Title: DPP7 (Dipeptidyl peptidase 7), Equus caballus [F6YP32]

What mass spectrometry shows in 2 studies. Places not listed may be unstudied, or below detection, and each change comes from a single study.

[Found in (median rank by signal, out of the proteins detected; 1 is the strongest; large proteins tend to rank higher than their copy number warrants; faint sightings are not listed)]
* myofibroblasts; no. 740 of 3200 (1 study)
* right atrium; no. 1600 of 3000 (1 study)
* left ventricle; no. 1500 of 2700 (1 study)
* left atrium; no. 1700 of 3100 (1 study)